## C5orf15, cDNA FLJ51928, highly similar to Keratinocytes-associated transmembrane protein 2 in Homo sapiens

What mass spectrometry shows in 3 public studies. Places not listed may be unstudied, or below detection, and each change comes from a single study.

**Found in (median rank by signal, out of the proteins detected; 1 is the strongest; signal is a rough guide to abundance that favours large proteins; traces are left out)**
- LM2 cells: #4500 of 7400 (1 study)
- HCT116 cells: #5800 of 8300 (1 study)

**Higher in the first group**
- IFN-γ (24 h) vs no IFN-γ, both with negative control siRNA — human NCI-H1944 lung adenocarcinoma cells — 1.4x (n=3)
- IFN-γ (24 h) vs no IFN-γ, both with PTP4A1 siRNA — human NCI-H1944 lung adenocarcinoma cells — 1.3x (n=3)